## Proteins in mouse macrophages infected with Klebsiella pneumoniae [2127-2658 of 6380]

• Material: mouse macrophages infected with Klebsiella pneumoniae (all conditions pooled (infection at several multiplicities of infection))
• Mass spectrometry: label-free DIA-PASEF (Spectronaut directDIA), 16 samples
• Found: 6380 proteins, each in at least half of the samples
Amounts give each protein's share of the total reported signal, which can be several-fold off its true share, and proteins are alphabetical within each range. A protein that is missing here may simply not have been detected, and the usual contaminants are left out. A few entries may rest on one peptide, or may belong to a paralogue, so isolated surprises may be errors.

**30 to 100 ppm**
• 5031439G07Rik, RIKEN cDNA 5031439G07 gene
• Abhd14b, Putative protein-lysine deacylase ABHD14B
• Acadsb, Short/branched chain specific acyl-CoA dehydrogenase, mitochondrial
• Acap2, Arf-GAP with coiled-coil, ANK repeat and PH domain-containing protein 2
• Acox3, Peroxisomal acyl-coenzyme A oxidase 3
• Actr3b, Actin-related protein 3B
• Adi1, Acireductone dioxygenase
• Adissp, Adipose-secreted signaling protein
• Adpgk, ADP-dependent glucokinase
• Adprh, ADP-ribosylhydrolase ARH1
• Afg2a, ATPase family gene 2 protein homolog A
• Akap8, A-kinase anchor protein 8
• Akr7a2, Aflatoxin B1 aldehyde reductase member 2
• Akt1s1, Proline-rich AKT1 substrate 1
• Aldh1l1, Cytosolic 10-formyltetrahydrofolate dehydrogenase
• Alg5, Dolichyl-phosphate beta-glucosyltransferase
• Alkbh3, Alpha-ketoglutarate-dependent dioxygenase alkB homolog 3
• Amdhd2, N-acetylglucosamine-6-phosphate deacetylase
• Amfr, E3 ubiquitin-protein ligase AMFR
• Anapc1, Anaphase-promoting complex subunit 1
• Anapc4, Anaphase-promoting complex subunit 4
• Ankfy1, Rabankyrin-5
• Ankhd1, Ankyrin repeat and KH domain containing 1
• Apeh, Acylamino-acid-releasing enzyme
• Apmap, Adipocyte plasma membrane-associated protein
• Apoo, MICOS complex subunit Mic26
• Apool, MICOS complex subunit Mic27
• Appl1, DCC-interacting protein 13-alpha
• Arap1, Arf-GAP with Rho-GAP domain, ANK repeat and PH domain-containing protein 1
• Arfgef1, Brefeldin A-inhibited guanine nucleotide-exchange protein 1
• Arhgap25, Rho GTPase-activating protein 25
• Arhgef6, Rho guanine nucleotide exchange factor 6
• Armc1, Armadillo repeat-containing protein 1
• Armc6, Armadillo repeat-containing protein 6
• Asah1, Acid ceramidase
• Atad2, ATPase family AAA domain-containing protein 2
• Atg3, Ubiquitin-like-conjugating enzyme ATG3
• Atl3, Atlastin-3
• Atp13a1, Endoplasmic reticulum transmembrane helix translocase
• Atp1a4, Sodium/potassium-transporting ATPase subunit alpha-4
• Atp6ap1, V-type proton ATPase subunit S1
• Atr, Serine/threonine-protein kinase ATR
• Auh, Methylglutaconyl-CoA hydratase, mitochondrial
• Bag1, BAG family molecular chaperone regulator 1
• Bak1, Bcl-2 homologous antagonist/killer
• Bckdk, Branched-chain alpha-ketoacid dehydrogenase kinase
• Bclaf1, Bcl-2-associated transcription factor 1
• Birc6, Dual E2 ubiquitin-conjugating enzyme/E3 ubiquitin-protein ligase BIRC6
• Bles03, UPF0696 protein C11orf68 homolog
• Blnk, B-cell linker protein
• Bnip1, Vesicle transport protein SEC20
• Bola1, BolA-like protein 1
• Brix1, Ribosome biogenesis protein BRX1 homolog
• Camk2g, Calcium/calmodulin-dependent protein kinase type II subunit gamma
• Casp3, Caspase-3
• Casp7, Caspase-7
• Casp8, Caspase-8
• Casp9, Caspase-9
• Cbl, E3 ubiquitin-protein ligase CBL
• Cbr4, 3-oxoacyl-[acyl-carrier-protein] reductase
• Ccdc124, Coiled-coil domain-containing protein 124
• Ccdc47, PAT complex subunit CCDC47
• Ccl2, C-C motif chemokine 2
• Cd84, SLAM family member 5
• Cdc34, Ubiquitin-conjugating enzyme E2 R1
• Cdc40, Pre-mRNA-processing factor 17
• Cdc73, Parafibromin
• Cdca8, Borealin
• Cdk4, Cyclin-dependent kinase 4
• Cdk6, Cyclin-dependent kinase 6
• Cdkn2aipnl, CDKN2AIP N-terminal-like protein
• Cep135, Centrosomal protein of 135 kDa
• Cep76, Centrosomal protein of 76 kDa
• Cert1, Ceramide transfer protein
• Chaf1b, Chromatin assembly factor 1 subunit B
• Chmp4b, Charged multivesicular body protein 4b
• Chordc1, Cysteine and histidine-rich domain-containing protein 1
• Cisd1, CDGSH iron-sulfur domain-containing protein 1
• Clasp1, CLIP-associating protein 1
• Clasp2, CLIP-associating protein 2
• Clec10a, C-type lectin domain family 10 member A
• Clpp, ATP-dependent Clp protease proteolytic subunit, mitochondrial
• Coa6, Cytochrome c oxidase assembly factor 6 homolog
• Coa7, Cytochrome c oxidase assembly factor 7
• Commd2, COMM domain-containing protein 2
• Commd4, COMM domain-containing protein 4
• Commd7, COMM domain-containing protein 7
• Comt, Catechol O-methyltransferase
• Cops3, COP9 signalosome complex subunit 3
• Cops8, COP9 signalosome complex subunit 8
• Cpd, Carboxypeptidase D
• Cpox, Oxygen-dependent coproporphyrinogen-III oxidase, mitochondrial
• Cpsf7, Cleavage and polyadenylation specificity factor subunit 7
• Crip1, Cysteine-rich protein 1
• Crkl, Crk-like protein
• Crnkl1, Crooked neck-like protein 1
• Cryl1, Lambda-crystallin homolog
• Cryzl1, Quinone oxidoreductase-like protein 1
• Csnk1d, Casein kinase I isoform delta
• Cstf3, Cleavage stimulation factor subunit 3
• Ctdp1, RNA polymerase II subunit A C-terminal domain phosphatase
• Ctr9, RNA polymerase-associated protein CTR9 homolog
• Cul2, Cullin-2
• Cwf19l1, CWF19-like protein 1
• Cyba, Cytochrome b-245 light chain
• Cyc1, Cytochrome c1, heme protein, mitochondrial
• Cyth4, Cytohesin-4
• Dad1, Dolichyl-diphosphooligosaccharide--protein glycosyltransferase subunit DAD1
• Dcun1d5, DCN1-like protein 5
• Ddx10, Probable ATP-dependent RNA helicase DDX10
• Ddx52, Probable ATP-dependent RNA helicase DDX52
• Dennd10, DENN domain-containing protein 10
• Denr, Density-regulated protein
• Derl2, Derlin-2
• Dhps, Deoxyhypusine synthase
• Dhrs7b, Dehydrogenase/reductase SDR family member 7B
• Dhx30, ATP-dependent RNA helicase DHX30
• Dhx37, DEAH (Asp-Glu-Ala-His) box polypeptide 37
• Diaph2, Protein diaphanous homolog 2
• Dip2b, Disco-interacting protein 2 homolog B
• Dis3l2, DIS3-like exonuclease 2
• Dnaaf5, Dynein axonemal assembly factor 5
• Dnajc10, DnaJ homolog subfamily C member 10
• Dnajc24, DnaJ homolog subfamily C member 24
• Dnase2, Deoxyribonuclease-2-alpha
• Dnttip2, Deoxynucleotidyltransferase terminal-interacting protein 2
• Dock11, Dedicator of cytokinesis protein 11
• Dock7, Dedicator of cytokinesis protein 7
• Dpcd, Protein DPCD
• Dpm1, Dolichol-phosphate mannosyltransferase subunit 1
• Dync1li2, Cytoplasmic dynein 1 light intermediate chain 2
• Edc3, Enhancer of mRNA-decapping protein 3
• Eefsec, Selenocysteine-specific elongation factor
• Eif1a, Eukaryotic translation initiation factor 1A
• Eif4g3, Eukaryotic translation initiation factor 4 gamma, 3
• Eipr1, EARP and GARP complex-interacting protein 1
• Elp3, Elongator complex protein 3
• Eny2, Transcription and mRNA export factor ENY2
• Epb41, Protein 4.1
• Eps15l1, Epidermal growth factor receptor substrate 15-like 1
• Erlin2, Erlin-2
• Esf1, ESF1 homolog
• Evi2b, Protein EVI2B
• Ewsr1, RNA-binding protein EWS
• Exoc1, Exocyst complex component 1
• Exosc3, Exosome complex component RRP40
• Exosc4, Exosome complex component RRP41
• Exosc5, Exosome complex component RRP46
• Exosc7, Exosome complex exonuclease RRP42
• Fads2, Acyl-CoA 6-desaturase
• Faf2, FAS-associated factor 2
• Fam162a, Protein FAM162A
• Fam91a1, Protein FAM91A1
• Fam98a, Protein FAM98A
• Fcf1, rRNA-processing protein FCF1 homolog
• Fdx2, Ferredoxin-2, mitochondrial
• Fer, Tyrosine-protein kinase Fer
• Fhl3, Four and a half LIM domains protein 3
• Fyb1, FYN-binding protein 1
• Fyttd1, UAP56-interacting factor
• Gabarapl2, Gamma-aminobutyric acid receptor-associated protein-like 2
• Gabpa, GA-binding protein alpha chain
• Gadd45gip1, Large ribosomal subunit protein mL64
• Gatd1, Glutamine amidotransferase-like class 1 domain-containing protein 1
• Gga2, ADP-ribosylation factor-binding protein GGA2
• Ggnbp2, Gametogenetin-binding protein 2
• Gins4, DNA replication complex GINS protein SLD5
• Git1, GIT ArfGAP 1
• Glg1, Golgi apparatus protein 1
• Gltp, Glycolipid transfer protein
• Gm2a, Ganglioside GM2 activator
• Gmds, GDP-mannose 4,6 dehydratase
• Gmfg, Glia maturation factor gamma
• Gmpr, GMP reductase 1
• Gne, Bifunctional UDP-N-acetylglucosamine 2-epimerase/N-acetylmannosamine kinase
• Gng2, Guanine nucleotide-binding protein G(I)/G(S)/G(O) subunit gamma-2
• Gnl2, Nucleolar GTP-binding protein 2
• Gpn1, GPN-loop GTPase 1
• Gpsm3, G-protein-signaling modulator 3
• Grsf1, G-rich sequence factor 1
• Gsk3a, Glycogen synthase kinase-3 alpha
• Gtf3c3, General transcription factor IIIC, polypeptide 3
• Gtpbp1, GTP-binding protein 1
• Guf1, Translation factor Guf1, mitochondrial
• Gyg1, Glycogenin-1
• H2-K1, H-2 class I histocompatibility antigen, K-D alpha chain
• H2az1/H2az2, Histone H2A.Z
• Hccs, Holocytochrome c-type synthase
• Hdac1, Histone deacetylase 1
• Herc4, Probable E3 ubiquitin-protein ligase HERC4
• Hirip3, HIRA-interacting protein 3
• Hmga2, High mobility group protein HMGI-C
• Hsd17b11, Estradiol 17-beta-dehydrogenase 11
• Hsd17b8, (3R)-3-hydroxyacyl-CoA dehydrogenase
• Htatip2, Protein HTATIP2
• Hypk, Huntingtin-interacting protein K
• Igbp1, Immunoglobulin-binding protein 1
• Ikbkb, Inhibitor of nuclear factor kappa-B kinase subunit beta
• Ilk, Scaffold protein ILK
• Ints1, Integrator complex subunit 1
• Ints2, Integrator complex subunit 2
• Ints9, Integrator complex subunit 9
• Ipo8, Importin-8
• Irgq, Immunity-related GTPase family Q protein
• Itga5, Integrin alpha-5
• Itga6, Integrin alpha-6
• Itpr1, Inositol 1,4,5-trisphosphate-gated calcium channel ITPR1
• Itprid2, Protein ITPRID2
• Ivns1abp, Influenza virus NS1A-binding protein homolog
• Jpt1, Jupiter microtubule associated homolog 1
• Kat6b, Histone acetyltransferase KAT6B
• Keap1, Kelch-like ECH-associated protein 1
• Kif13b, Kinesin family member 13B
• Kif4, Chromosome-associated kinesin KIF4
• KPN_00790, Cation transport protein from Klebsiella pneumoniae
• Kti12, Protein KTI12 homolog
• Kyat3, Kynurenine--oxoglutarate transaminase 3
• Lcmt1, Leucine carboxyl methyltransferase 1
• Ldah, Lipid droplet-associated hydrolase
• Lig3, DNA ligase 3
• Lilrb4a, Leukocyte immunoglobulin-like receptor subfamily B member 4A
• Lin7c, Protein lin-7 homolog C
• Lnpk, Endoplasmic reticulum junction formation protein lunapark
• Lrpap1, Alpha-2-macroglobulin receptor-associated protein
• Lrrc58, Leucine-rich repeat-containing protein 58
• Lrrfip1, Leucine-rich repeat flightless-interacting protein 1
• Lrriq1, Leucine-rich repeat- and IQ domain-containing protein 1
• Lsm12, Protein LSM12
• Lsm4, U6 snRNA-associated Sm-like protein LSm4
• Luc7l, Putative RNA-binding protein Luc7-like 1
• Lyrm4, LYR motif-containing protein 4
• Lztfl1, Leucine zipper transcription factor-like protein 1
• Maip1, m-AAA protease-interacting protein 1, mitochondrial
• Malsu1, Mitochondrial assembly of ribosomal large subunit protein 1
• Man1c1, alpha-1,2-Mannosidase
• Man2a1, Alpha-mannosidase 2
• Map2k3, Dual specificity mitogen-activated protein kinase kinase 3
• Map2k4, Dual specificity mitogen-activated protein kinase kinase 4
• Map4k4, non-specific serine/threonine protein kinase
• Max, Protein max
• Mccc2, Methylcrotonoyl-CoA carboxylase beta chain, mitochondrial
• Mcmbp, Mini-chromosome maintenance complex-binding protein
• Mcub, Calcium uniporter regulatory subunit MCUb, mitochondrial
• Mdc1, Mediator of DNA damage checkpoint protein 1
• Metap1, Methionine aminopeptidase 1
• Mindy3, Ubiquitin carboxyl-terminal hydrolase MINDY-3
• Mipep, Mitochondrial intermediate peptidase
• Mon2, Protein MON2 homolog
• Morf4l1, Mortality factor 4-like protein 1
• Mri1, Methylthioribose-1-phosphate isomerase
• Mrpl16, Large ribosomal subunit protein uL16m
• Mrpl17, Large ribosomal subunit protein bL17m
• Mrpl2, Large ribosomal subunit protein uL2m
• Mrpl24, Large ribosomal subunit protein uL24m
• Mrpl37, Large ribosomal subunit protein mL37
• Mrpl38, Large ribosomal subunit protein mL38
• Mrpl43, Large ribosomal subunit protein mL43
• Mrpl47, Large ribosomal subunit protein uL29m
• Mrpl58, Large ribosomal subunit protein mL62
• Mrpl9, Large ribosomal subunit protein bL9m
• Mrps10, Small ribosomal subunit protein uS10m
• Mrps15, Small ribosomal subunit protein uS15m
• Mrps18b, Small ribosomal subunit protein mS40
• Mrps18c, Small ribosomal subunit protein bS18m
• Mrps26, Small ribosomal subunit protein mS26
• Mrps7, Small ribosomal subunit protein uS7m
• Mta1, Metastasis-associated protein MTA1
• Myo18a, Unconventional myosin-XVIIIa
• Myo1d, Unconventional myosin-Id
• Naa20, N-alpha-acetyltransferase 20
• Naa30, N-alpha-acetyltransferase 30
• Nab2, NGFI-A-binding protein 2
• Nae1, NEDD8-activating enzyme E1 regulatory subunit
• Napg, Gamma-soluble NSF attachment protein
• Ncbp2, Nuclear cap-binding protein subunit 2
• Nck1, SH2/SH3 adapter protein Nck1
• Ndufa1, NADH dehydrogenase [ubiquinone] 1 alpha subcomplex subunit 1
• Ndufb3, NADH dehydrogenase [ubiquinone] 1 beta subcomplex subunit 3
• Ndufb9, NADH dehydrogenase [ubiquinone] 1 beta subcomplex subunit 9
• Ndufs8, NADH dehydrogenase [ubiquinone] iron-sulfur protein 8, mitochondrial
• Nedd8, Ubiquitin-like protein NEDD8
• Nek7, Serine/threonine-protein kinase Nek7
• Nelfe, Negative elongation factor E
• Nemf, Ribosome quality control complex subunit NEMF
• Nfx1, Transcriptional repressor NF-X1
• Nhp2, H/ACA ribonucleoprotein complex subunit 2
• Niban1, Protein Niban 1
• Nmral1, NmrA-like family domain-containing protein 1
• Nol12, Nucleolar protein 12
• Nol7, U3 small nucleolar RNA-associated protein NOL7
• Nop10, H/ACA ribonucleoprotein complex subunit 3
• Nop53, Ribosome biogenesis protein NOP53
• Nosip, Nitric oxide synthase-interacting protein
• Nsdhl, Sterol-4-alpha-carboxylate 3-dehydrogenase, decarboxylating
• Nubp1, Cytosolic Fe-S cluster assembly factor NUBP1
• Nucb2, Nucleobindin-2
• Nudcd3, NudC domain-containing protein 3
• Nudt3, Diphosphoinositol polyphosphate phosphohydrolase 1
• Numb, Protein numb homolog
• Nup188, Nucleoporin NUP188
• Nup35, Nucleoporin NUP35
• Nutf2, Nuclear transport factor 2
• Oga, Protein O-GlcNAcase
• Opa1, Dynamin-like GTPase OPA1, mitochondrial
• Or5b109, Olfactory receptor
• Osgep, tRNA N6-adenosine threonylcarbamoyltransferase
• Otud6b, Deubiquitinase OTUD6B
• Oxa1l, Mitochondrial inner membrane protein OXA1L
• Paip1, Polyadenylate binding protein-interacting protein 1
• Papss1, Bifunctional 3'-phosphoadenosine 5'-phosphosulfate synthase 1
• Parn, Poly(A)-specific ribonuclease PARN
• Pbk, Lymphokine-activated killer T-cell-originated protein kinase
• Pc, Pyruvate carboxylase, mitochondrial
• Pcm1, Pericentriolar material 1 protein
• Pcmt1, Protein-L-isoaspartate(D-aspartate) O-methyltransferase
• Pcyox1l, Prenylcysteine oxidase 1-like
• Pcyt2, Ethanolamine-phosphate cytidylyltransferase
• Pdia5, Protein disulfide-isomerase A5
• Pdrg1, p53 and DNA damage-regulated protein 1
• Pds5b, Sister chromatid cohesion protein PDS5 homolog B
• Peak1, Inactive tyrosine-protein kinase PEAK1
• Pef1, Peflin
• Pfdn6, Prefoldin subunit 6
• Pgam5, Serine/threonine-protein phosphatase PGAM5, mitochondrial
• Pggt1b, Geranylgeranyl transferase type-1 subunit beta
• Pi4ka, Phosphatidylinositol 4-kinase alpha
• Picalm, Phosphatidylinositol-binding clathrin assembly protein
• Pigs, GPI-anchor transamidase component PIGS
• Pih1d1, PIH1 domain-containing protein 1
• Pla2g15, Lysosomal phospholipase A and acyltransferase
• Plcb3, 1-phosphatidylinositol 4,5-bisphosphate phosphodiesterase beta-3
• Plekho2, Pleckstrin homology domain-containing family O member 2
• Plin2, Perilipin-2
• Plp2, Proteolipid protein 2
• Plrg1, Pleiotropic regulator 1
• Pnpo, Pyridoxine-5'-phosphate oxidase
• Poglut1, Protein O-glucosyltransferase 1
• Poldip3, Polymerase delta-interacting protein 3
• Pole4, DNA polymerase epsilon subunit 4
• Polr1d, DNA-directed RNA polymerases I and III subunit RPAC2
• Polr2c, DNA-directed RNA polymerase II subunit RPB3
• Polr2e, DNA-directed RNA polymerases I, II, and III subunit RPABC1
• Polr2h, DNA-directed RNA polymerases I, II, and III subunit RPABC3
• Polr2k, DNA-directed RNA polymerases I, II, and III subunit RPABC4
• Pon2, Serum paraoxonase/arylesterase 2
• Pon3, Serum paraoxonase/lactonase 3
• Ppil3, Peptidyl-prolyl cis-trans isomerase-like 3
• Ppil4, Peptidyl-prolyl cis-trans isomerase-like 4
• Ppip5k2, Inositol hexakisphosphate and diphosphoinositol-pentakisphosphate kinase 2
• Ppox, Protoporphyrinogen oxidase
• Ppp2r5a, Serine/threonine-protein phosphatase 2A 56 kDa regulatory subunit alpha isoform
• Ppp2r5d, Serine/threonine-protein phosphatase 2A 56 kDa regulatory subunit
• Ppp2r5e, Serine/threonine-protein phosphatase 2A 56 kDa regulatory subunit epsilon isoform
• Ppp4c, Serine/threonine-protein phosphatase 4 catalytic subunit
• Ppp4r2, Serine/threonine-protein phosphatase 4 regulatory subunit 2
• Ppt2, Lysosomal thioesterase PPT2
• Prim2, DNA primase large subunit
• Prmt3, Protein arginine N-methyltransferase 3
• Prmt7, Protein arginine N-methyltransferase 7
• Prpf31, U4/U6 small nuclear ribonucleoprotein Prp31
• Prps2, Ribose-phosphate pyrophosphokinase 2
• Prpsap1, Phosphoribosyl pyrophosphate synthetase-associated protein 1
• Prpsap2, Phosphoribosyl pyrophosphate synthase-associated protein 2
• Psmb5, Proteasome subunit beta type-5
• Psme2, Proteasome activator complex subunit 2
• Pter, N-acetyltaurine hydrolase
• Ptgr1, Prostaglandin reductase 1
• Ptgs1, Prostaglandin G/H synthase 1
• Ptpn11, Tyrosine-protein phosphatase non-receptor type 11
• Ptpn2, Tyrosine-protein phosphatase non-receptor type 2
• Ptpn23, Tyrosine-protein phosphatase non-receptor type 23
• Ptpn7, Tyrosine-protein phosphatase non-receptor type 7
• Pudp, Pseudouridine-5'-phosphatase
• Pum1, Pumilio homolog 1
• Pum3, Pumilio homolog 3
• Q3TQI7, Splicing factor C9orf78 homolog
• Q6PIU9, Uncharacterized protein FLJ45252 homolog
• Q8K039, Uncharacterized protein KIAA1143 homolog
• Q91V76, Ester hydrolase C11orf54 homolog
• Rab11fip5, Rab11 family-interacting protein 5
• Rab27a, Ras-related protein Rab-27A
• Rab32, Ras-related protein Rab-32
• Rabl6, Rab-like protein 6
• Rala, Ras-related protein Ral-A
• Ranbp10, Ran-binding protein 10
• Ranbp9, Ran-binding protein 9
• Rap1gds1, Rap1 GTPase-GDP dissociation stimulator 1
• Rars2, Probable arginine--tRNA ligase, mitochondrial
• Rbm10, RNA-binding protein 10
• Rbm15, RNA-binding protein 15
• Rbm22, Pre-mRNA-splicing factor RBM22
• Rbm25, RNA-binding protein 25
• Rbm26, RNA-binding protein 26
• Rbm27, RNA-binding protein 27
• Rbm34, RNA-binding protein 34
• Rbm38, RNA-binding protein 38
• Rbm42, RNA-binding protein 42
• Rbm5, RNA-binding protein 5
• Rbm6, RNA binding motif protein 6
• Rbm7, RNA-binding protein 7
• Rbmxl1, RNA binding motif protein, X-linked-like-1
• Rcsd1, CapZ-interacting protein
• Rel, Proto-oncogene c-Rel
• Renbp, N-acylglucosamine 2-epimerase
• Rnaseh2a, Ribonuclease H2 subunit A
• Rpa2, Replication protein A 32 kDa subunit
• Rpia, Ribose-5-phosphate isomerase
• Rpp38, Ribonuclease P protein subunit p38
• Rprd1a, Regulation of nuclear pre-mRNA domain-containing protein 1A
• Rprd1b, Regulation of nuclear pre-mRNA domain-containing protein 1B
• Rps6ka1, non-specific serine/threonine protein kinase
• Rpusd4, Pseudouridylate synthase RPUSD4, mitochondrial
• Rras, Ras-related protein R-Ras
• Rrp1, Ribosomal RNA processing protein 1 homolog A
• Rsrc2, Arginine/serine-rich coiled-coil protein 2
• RtcA, RNA 3'-terminal phosphate cyclase
• Sart3, Spliceosome associated factor 3, U4/U6 recycling protein
• Sash3, SAM and SH3 domain-containing protein 3
• Sbno1, Protein strawberry notch homolog 1
• Scaf11, SR-related CTD-associated factor 11
• Scamp3, Secretory carrier-associated membrane protein 3
• Scamp4, Secretory carrier-associated membrane protein 4
• Scarb2, Lysosome membrane protein 2
• Sco2, Protein SCO2 homolog, mitochondrial
• Scpep1, Retinoid-inducible serine carboxypeptidase
• Scrib, Protein scribble homolog
• Scyl1, N-terminal kinase-like protein
• Sec16a, Protein transport protein Sec16A
• Sec23a, Protein transport protein Sec23A
• Sec61b, Protein transport protein Sec61 subunit beta
• Selenoo, Protein adenylyltransferase SelO, mitochondrial
• Setd3, Actin-histidine N-methyltransferase
• Sh3glb1, Endophilin-B1
• Sh3kbp1, SH3 domain-containing kinase-binding protein 1
• Sipa1, Signal-induced proliferation-associated protein 1
• Sirpa, Tyrosine-protein phosphatase non-receptor type substrate 1
• Skap2, Src kinase-associated phosphoprotein 2
• Skp1, S-phase kinase-associated protein 1
• Slc27a1, Long-chain fatty acid transport protein 1
• Slc35b2, Adenosine 3'-phospho 5'-phosphosulfate transporter 1
• Slc38a7, Sodium-coupled neutral amino acid transporter 7
• Sltm, SAFB-like transcription modulator
• Smap1, Stromal membrane-associated protein 1
• Snap23, Synaptosomal-associated protein 23
• Snrnp27, U4/U6.U5 small nuclear ribonucleoprotein 27 kDa protein
• Snx17, Sorting nexin-17
• Snx6, Sorting nexin-6
• Sp110, Sp110 nuclear body protein
• Spcs2, Signal peptidase complex subunit 2
• Spg7, Mitochondrial inner membrane m-AAA protease component paraplegin
• Spryd4, SPRY domain-containing protein 4
• Srp14, Signal recognition particle 14 kDa protein
• Srpk1, SRSF protein kinase 1
• Ssr1, Translocon-associated protein subunit alpha
• Ssr3, Translocon-associated protein subunit gamma
• Stat6, Signal transducer and transcription activator 6
• Stk3, Serine/threonine-protein kinase 3
• Stk38, Serine/threonine-protein kinase 38
• Strn, Striatin
• Strn4, Striatin-4
• Stt3b, Dolichyl-diphosphooligosaccharide--protein glycosyltransferase subunit STT3B
• Stx4, Syntaxin-4
• Stxbp3, Syntaxin-binding protein 3
• Stxbp5, Syntaxin-binding protein 5
• Sub1, Activated RNA polymerase II transcriptional coactivator p15
• Surf4, Surfeit locus protein 4
• Syne1, Nesprin-1
• Tacc1, Transforming acidic coiled-coil-containing protein 1
• Taf9, Transcription initiation factor TFIID subunit 9
• Tars2, Threonine--tRNA ligase, mitochondrial
• Tbc1d5, TBC1 domain family member 5
• Tbcb, Tubulin-folding cofactor B
• Tbcd, Tubulin-specific chaperone D
• Tbl1x, F-box-like/WD repeat-containing protein TBL1X
• Tex10, Testis-expressed protein 10
• Tfip11, Tuftelin-interacting protein 11
• Thoc6, THO complex subunit 6 homolog
• Thrap3, Thyroid hormone receptor-associated protein 3
• Tigar, Fructose-2,6-bisphosphatase TIGAR
• Timm10b, Mitochondrial import inner membrane translocase subunit Tim10 B
• Timm22, Mitochondrial import inner membrane translocase subunit Tim22
• Timm29, Mitochondrial import inner membrane translocase subunit Tim29
• Tle3, Transducin-like enhancer protein 3
• Tmed4, Transmembrane emp24 domain-containing protein 4
• Tmem11, Transmembrane protein 11, mitochondrial
• Tmem214, Transmembrane protein 214
• Tprkb, EKC/KEOPS complex subunit Tprkb
• Trappc3, Trafficking protein particle complex subunit 3
• Trappc8, Trafficking protein particle complex 8
• Trim32, E3 ubiquitin-protein ligase TRIM32
• Trip10, Cdc42-interacting protein 4
• Trub1, Pseudouridylate synthase TRUB1
• Tsr2, Pre-rRNA-processing protein TSR2 homolog
• Tubg1, Tubulin gamma-1 chain
• Txn2, Thioredoxin, mitochondrial
• Txndc9, Thioredoxin domain-containing protein 9
• U2surp, U2 snRNP-associated SURP motif-containing protein
• Uap1, UDP-N-acetylhexosamine pyrophosphorylase
• Uba3, NEDD8-activating enzyme E1 catalytic subunit
• Ube2q1, Ubiquitin-conjugating enzyme E2 Q1
• Ube3c, Ubiquitin-protein ligase E3C
• Ubl4a, Ubiquitin-like protein 4A
• Ubqln4, Ubiquilin-4
• Ubr5, E3 ubiquitin-protein ligase UBR5
• Ufc1, Ubiquitin-fold modifier-conjugating enzyme 1
• Unc45a, Protein unc-45 homolog A
• Usf1, Upstream stimulatory factor 1
• Usp10, Ubiquitin carboxyl-terminal hydrolase 10
• Usp25, Ubiquitin carboxyl-terminal hydrolase 25
• Usp48, Ubiquitin carboxyl-terminal hydrolase 48
• Vcpip1, Deubiquitinating protein VCPIP1
• Vps26b, Vacuolar protein sorting-associated protein 26B
• Vps39, Vam6/Vps39-like protein
• Vta1, Vacuolar protein sorting-associated protein VTA1 homolog
• Washc2, WASH complex subunit 2
• Washc5, WASH complex subunit 5
• Wbp11, WW domain-binding protein 11
• Wdfy2, WD repeat and FYVE domain-containing protein 2
• Wdfy4, WD repeat- and FYVE domain-containing protein 4
• Wdr11, WD repeat-containing protein 11
• Wdr75, WD repeat-containing protein 75
• Wdr82, WD repeat-containing protein 82
• Whrn, Whirlin
• Wls, Protein wntless homolog
• Xpnpep3, Xaa-Pro aminopeptidase 3
• Xrcc1, DNA repair protein XRCC1
• Xrn1, 5'-3' exoribonuclease 1
• Ythdf2, YTH domain-containing family protein 2
• Zc3h4, Zinc finger CCCH domain-containing protein 4
• Zdhhc13, Palmitoyltransferase ZDHHC13
• Zfp36, mRNA decay activator protein ZFP36
• Zwilch, Protein zwilch homolog